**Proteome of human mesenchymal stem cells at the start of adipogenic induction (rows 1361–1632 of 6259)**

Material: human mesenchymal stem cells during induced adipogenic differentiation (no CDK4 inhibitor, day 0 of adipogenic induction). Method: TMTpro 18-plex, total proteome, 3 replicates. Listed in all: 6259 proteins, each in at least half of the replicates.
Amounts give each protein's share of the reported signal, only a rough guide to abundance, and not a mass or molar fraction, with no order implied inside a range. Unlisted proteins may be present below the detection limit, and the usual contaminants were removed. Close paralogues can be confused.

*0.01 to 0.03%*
* AARS2 – Alanine--tRNA ligase, mitochondrial
* ABCD3 – ATP-binding cassette sub-family D member 3
* ADAM10 – Disintegrin and metalloproteinase domain-containing protein 10
* ADK – Adenosine kinase
* AFG3L2 – Mitochondrial inner membrane m-AAA protease component AFG3L2
* AGPS – Alkyldihydroxyacetonephosphate synthase, peroxisomal
* AGRN – Agrin
* AIP – AH receptor-interacting protein
* AKT2 – RAC-beta serine/threonine-protein kinase
* ALDH6A1 – Methylmalonate-semialdehyde/malonate-semialdehyde dehydrogenase [acylating], mitochondrial
* ANKRD28 – Serine/threonine-protein phosphatase 6 regulatory ankyrin repeat subunit A
* AP1G1 – AP-1 complex subunit gamma-1
* AP2A2 – AP-2 complex subunit alpha-2
* APEH – Acylamino-acid-releasing enzyme
* ARF5 – ADP-ribosylation factor 5
* ARHGAP17 – Rho GTPase-activating protein 17
* ARHGAP29 – Rho GTPase-activating protein 29
* ARHGAP35 – Rho GTPase-activating protein 35
* ARHGEF40 – Rho guanine nucleotide exchange factor 40
* ARID1B – AT-rich interactive domain-containing protein 1B
* ARMC8 – Armadillo repeat-containing protein 8
* ASAP1 – Arf-GAP with SH3 domain, ANK repeat and PH domain-containing protein 1
* ASCC2 – Activating signal cointegrator 1 complex subunit 2
* ASS1 – Argininosuccinate synthase
* ATG7 – Ubiquitin-like modifier-activating enzyme ATG7
* ATM – Serine-protein kinase ATM
* ATP2B1 – Plasma membrane calcium-transporting ATPase 1
* ATP6V0A1 – V-type proton ATPase 116 kDa subunit a 1
* BCAP29 – B-cell receptor-associated protein 29
* BMS1 – Ribosome biogenesis protein BMS1 homolog
* BPTF – Nucleosome-remodeling factor subunit BPTF
* BROX – BRO1 domain-containing protein BROX
* BSG – Basigin
* BTF3 – Transcription factor BTF3
* CAPZA2 – F-actin-capping protein subunit alpha-2
* CBS – Cystathionine beta-synthase
* CBX5 – Chromobox protein homolog 5
* CC2D1A – Coiled-coil and C2 domain-containing protein 1A
* CCDC22 – Coiled-coil domain-containing protein 22
* CCDC25 – Coiled-coil domain-containing protein 25
* CCDC6 – Coiled-coil domain-containing protein 6
* CD9 – CD9 antigen
* CDC42 – Cell division control protein 42 homolog
* CDC42BPA – Serine/threonine-protein kinase MRCK alpha
* CDR2L – Cerebellar degeneration-related protein 2-like
* CEP290 – Centrosomal protein of 290 kDa
* CHMP3 – Charged multivesicular body protein 3
* CHORDC1 – Cysteine and histidine-rich domain-containing protein 1
* COG1 – Conserved oligomeric Golgi complex subunit 1
* COG7 – Conserved oligomeric Golgi complex subunit 7
* COL5A3 – Collagen alpha-3(V) chain
* COPG2 – Coatomer subunit gamma-2
* COX17 – Cytochrome c oxidase copper chaperone
* CPD – Carboxypeptidase D
* CPOX – Oxygen-dependent coproporphyrinogen-III oxidase, mitochondrial
* CPSF7 – Cleavage and polyadenylation specificity factor subunit 7
* CUL7 – Cullin-7
* DBI – Acyl-CoA-binding protein
* DCTN4 – Dynactin subunit 4
* DDX52 – Probable ATP-dependent RNA helicase DDX52
* DHX16 – Pre-mRNA-splicing factor ATP-dependent RNA helicase DHX16
* DHX38 – Pre-mRNA-splicing factor ATP-dependent RNA helicase PRP16
* DKC1 – H/ACA ribonucleoprotein complex subunit DKC1
* DNTTIP2 – Deoxynucleotidyltransferase terminal-interacting protein 2
* DOCK11 – Dedicator of cytokinesis protein 11
* DRAP1 – Dr1-associated corepressor
* ECI2 – Enoyl-CoA delta isomerase 2
* EEF1B2 – Elongation factor 1-beta
* EHBP1 – EH domain-binding protein 1
* EHD4 – EH domain-containing protein 4
* EIF2D – Eukaryotic translation initiation factor 2D
* EIF6 – Eukaryotic translation initiation factor 6
* EML2 – Echinoderm microtubule-associated protein-like 2
* ENPP1 – Ectonucleotide pyrophosphatase/phosphodiesterase family member 1
* ERBIN – Erbin
* ESF1 – ESF1 homolog
* ETHE1 – Persulfide dioxygenase ETHE1, mitochondrial
* EXOC3 – Exocyst complex component 3
* FABP3 – Fatty acid-binding protein, heart
* FHIP2A – FHF complex subunit HOOK interacting protein 2A
* FLOT2 – Flotillin-2
* FMNL2 – Formin-like protein 2
* FRG1 – Protein FRG1
* FRYL – Protein furry homolog-like
* FTO – Alpha-ketoglutarate-dependent dioxygenase FTO
* FUS – RNA-binding protein FUS
* GCC1 – GRIP and coiled-coil domain-containing protein 1
* GM2A – Ganglioside GM2 activator
* GMPR2 – GMP reductase 2
* GNPAT – Dihydroxyacetone phosphate acyltransferase
* GPATCH8 – G patch domain-containing protein 8
* GPS1 – COP9 signalosome complex subunit 1
* GTF2F2 – General transcription factor IIF subunit 2
* HERC2 – E3 ubiquitin-protein ligase HERC2
* HEXA – Beta-hexosaminidase subunit alpha
* HMGB2 – High mobility group protein B2
* HNRNPA0 – Heterogeneous nuclear ribonucleoprotein A0
* HNRNPUL1 – Heterogeneous nuclear ribonucleoprotein U-like protein 1
* HOOK3 – Protein Hook homolog 3
* HSD17B10 – 3-hydroxyacyl-CoA dehydrogenase type-2
* HTATSF1 – 17S U2 SnRNP complex component HTATSF1
* IDH2 – Isocitrate dehydrogenase [NADP], mitochondrial
* IDH3B – Isocitrate dehydrogenase [NAD] subunit beta, mitochondrial
* IK – Protein Red
* IKBKG – NF-kappa-B essential modulator
* ILF2 – Interleukin enhancer-binding factor 2
* IVD – Isovaleryl-CoA dehydrogenase, mitochondrial
* IWS1 – Protein IWS1 homolog
* KMT2A – Histone-lysine N-methyltransferase 2A
* KPNA2 – Importin subunit alpha-1
* KPNA4 – Importin subunit alpha-3
* KRR1 – KRR1 small subunit processome component homolog
* KRT18 – Keratin, type I cytoskeletal 18
* KYAT3 – Kynurenine--oxoglutarate transaminase 3
* LACTB – Serine beta-lactamase-like protein LACTB, mitochondrial
* LACTB2 – Endoribonuclease LACTB2
* LAMA5 – Laminin subunit alpha-5
* LAMP1 – Lysosome-associated membrane glycoprotein 1
* LARP4B – La-related protein 4B
* LGMN – Legumain
* LIG3 – DNA ligase 3
* LMCD1 – LIM and cysteine-rich domains protein 1
* LSS – Lanosterol synthase
* LTN1 – E3 ubiquitin-protein ligase listerin
* MAP3K4 – Mitogen-activated protein kinase kinase kinase 4
* MAPRE1 – Microtubule-associated protein RP/EB family member 1
* MAVS – Mitochondrial antiviral-signaling protein
* MCM4 – DNA replication licensing factor MCM4
* MCTS1 – Malignant T-cell-amplified sequence 1
* MFAP1 – Microfibrillar-associated protein 1
* MMP14 – Matrix metalloproteinase-14
* MPDZ – Multiple PDZ domain protein
* MRPL49 – Large ribosomal subunit protein mL49
* MT2A – Metallothionein-2
* MYO1D – Unconventional myosin-Id
* NAA25 – N-alpha-acetyltransferase 25, NatB auxiliary subunit
* NAA50 – N-alpha-acetyltransferase 50
* NCBP1 – Nuclear cap-binding protein subunit 1
* NCOR2 – Nuclear receptor corepressor 2
* NDUFS1 – NADH-ubiquinone oxidoreductase 75 kDa subunit, mitochondrial
* NEK4 – Serine/threonine-protein kinase Nek4
* NHP2 – H/ACA ribonucleoprotein complex subunit 2
* NID1 – Nidogen-1
* NIF3L1 – NIF3-like protein 1
* NKRF – NF-kappa-B-repressing factor
* NKTR – NK-tumor recognition protein
* NOP9 – Nucleolar protein 9
* NSDHL – Sterol-4-alpha-carboxylate 3-dehydrogenase, decarboxylating
* NT5C3A – Cytosolic 5'-nucleotidase 3A
* NUP85 – Nuclear pore complex protein Nup85
* NUP88 – Nuclear pore complex protein Nup88
* NVL – Nuclear valosin-containing protein-like
* OSBPL1A – Oxysterol-binding protein-related protein 1
* OTUD6B – Deubiquitinase OTUD6B
* OXCT1 – Succinyl-CoA:3-ketoacid coenzyme A transferase 1, mitochondrial
* PABPN1 – Polyadenylate-binding protein 2
* PAFAH1B2 – Platelet-activating factor acetylhydrolase IB subunit alpha2
* PCF11 – Pre-mRNA cleavage complex 2 protein Pcf11
* PCYOX1 – Prenylcysteine oxidase 1
* PDE4DIP – Myomegalin
* PDS5B – Sister chromatid cohesion protein PDS5 homolog B
* PIBF1 – Progesterone-induced-blocking factor 1
* PIK3C2A – Phosphatidylinositol 4-phosphate 3-kinase C2 domain-containing subunit alpha
* PIK3R4 – Phosphoinositide 3-kinase regulatory subunit 4
* PLEKHA5 – Pleckstrin homology domain-containing family A member 5
* PLIN2 – Perilipin-2
* PMPCA – Mitochondrial-processing peptidase subunit alpha
* POGLUT3 – Protein O-glucosyltransferase 3
* PPID – Peptidyl-prolyl cis-trans isomerase D
* PPP1R10 – Serine/threonine-protein phosphatase 1 regulatory subunit 10
* PPP1R18 – Phostensin
* PPP1R7 – Protein phosphatase 1 regulatory subunit 7
* PQBP1 – Polyglutamine-binding protein 1
* PRDX3 – Thioredoxin-dependent peroxide reductase, mitochondrial
* PRKAA1 – 5'-AMP-activated protein kinase catalytic subunit alpha-1
* PRKCA – Protein kinase C alpha type
* PRMT3 – Protein arginine N-methyltransferase 3
* PRPF40A – Pre-mRNA-processing factor 40 homolog A
* PRR14 – Proline-rich protein 14
* PRRC2B – Protein PRRC2B
* PSME4 – Proteasome activator complex subunit 4
* PTGS1 – Prostaglandin G/H synthase 1
* PUF60 – Poly(U)-binding-splicing factor PUF60
* PWP2 – Periodic tryptophan protein 2 homolog
* PYCR2 – Pyrroline-5-carboxylate reductase 2
* QKI – KH domain-containing RNA-binding protein QKI
* QPRT – Nicotinate-nucleotide pyrophosphorylase [carboxylating]
* RAB11FIP5 – Rab11 family-interacting protein 5
* RAB13 – Ras-related protein Rab-13
* RAB14 – Ras-related protein Rab-14
* RAB2A – Ras-related protein Rab-2A
* RAB7A – Ras-related protein Rab-7a
* RABGAP1 – Rab GTPase-activating protein 1
* RAD23B – UV excision repair protein RAD23 homolog B
* RBM12B – RNA-binding protein 12B
* RILPL1 – RILP-like protein 1
* RNMT – mRNA cap guanine-N(7) methyltransferase
* ROBO1 – Roundabout homolog 1
* RPL36A – Large ribosomal subunit protein eL42
* RPS15A – Small ribosomal subunit protein uS8
* RRS1 – Ribosome biogenesis regulatory protein homolog
* SAP18 – Histone deacetylase complex subunit SAP18
* SCAF1 – Splicing factor, arginine/serine-rich 19
* SCRIB – Protein scribble homolog
* SCRN1 – Secernin-1
* SDAD1 – Protein SDA1 homolog
* SDCCAG8 – Serologically defined colon cancer antigen 8
* SDF4 – 45 kDa calcium-binding protein
* SEC24C – Protein transport protein Sec24C
* SET – Protein SET
* SF3A1 – Splicing factor 3A subunit 1
* SF3A3 – Splicing factor 3A subunit 3
* SH2D4A – SH2 domain-containing protein 4A
* SIN3A – Paired amphipathic helix protein Sin3a
* SIPA1L3 – Signal-induced proliferation-associated 1-like protein 3
* SLC12A4 – Solute carrier family 12 member 4
* SLC25A5 – ADP/ATP translocase 2
* SLFN11 – Schlafen family member 11
* SMG1 – Serine/threonine-protein kinase SMG1
* SNX9 – Sorting nexin-9
* SOD2 – Superoxide dismutase [Mn], mitochondrial
* STAT2 – Signal transducer and activator of transcription 2
* STING1 – Stimulator of interferon genes protein
* STRN3 – Striatin-3
* STX7 – Syntaxin-7
* SUCLG2 – Succinate--CoA ligase [GDP-forming] subunit beta, mitochondrial
* TAP2 – Antigen peptide transporter 2
* TASOR – Protein TASOR
* TBC1D23 – TBC1 domain family member 23
* TBCB – Tubulin-folding cofactor B
* TCIRG1 – V-type proton ATPase 116 kDa subunit a 3
* TGFB1I1 – Transforming growth factor beta-1-induced transcript 1 protein
* TGFBI – Transforming growth factor-beta-induced protein ig-h3
* THBS2 – Thrombospondin-2
* THSD4 – Thrombospondin type-1 domain-containing protein 4
* TJP2 – Tight junction protein 2
* TM9SF3 – Transmembrane 9 superfamily member 3
* TMX1 – Thioredoxin-related transmembrane protein 1
* TNXB – Tenascin-X
* TOM1 – Target of Myb1 membrane trafficking protein
* TOMM34 – Mitochondrial import receptor subunit TOM34
* TPD52L2 – Tumor protein D54
* TPM3 – Tropomyosin alpha-3 chain
* TTC27 – Tetratricopeptide repeat protein 27
* TUBB6 – Tubulin beta-6 chain
* TXNDC17 – Thioredoxin domain-containing protein 17
* U2AF2 – Splicing factor U2AF 65 kDa subunit
* UBA3 – NEDD8-activating enzyme E1 catalytic subunit
* UBA52 – Ubiquitin-ribosomal protein eL40 fusion protein
* UBE2G1 – Ubiquitin-conjugating enzyme E2 G1
* UBE3A – Ubiquitin-protein ligase E3A
* UBFD1 – Ubiquitin domain-containing protein UBFD1
* UBR2 – E3 ubiquitin-protein ligase UBR2
* USP53 – Ubiquitin carboxyl-terminal hydrolase 53
* VAC14 – Protein VAC14 homolog
* VPS18 – Vacuolar protein sorting-associated protein 18 homolog
* VPS29 – Vacuolar protein sorting-associated protein 29
* VPS39 – Vam6/Vps39-like protein
* VPS53 – Vacuolar protein sorting-associated protein 53 homolog
* WASHC4 – WASH complex subunit 4
* WDR44 – WD repeat-containing protein 44
* WDR77 – Methylosome protein WDR77
* WIZ – Protein Wiz
* XPC – DNA repair protein complementing XP-C cells
* XPO7 – Exportin-7
* XPOT – Exportin-T
* XRN2 – 5'-3' exoribonuclease 2
* YBX1 – Y-box-binding protein 1
* ZC3H11A – Zinc finger CCCH domain-containing protein 11A
* ZEB1 – Zinc finger E-box-binding homeobox 1
* ZMAT2 – Zinc finger matrin-type protein 2
* ZRANB2 – Zinc finger Ran-binding domain-containing protein 2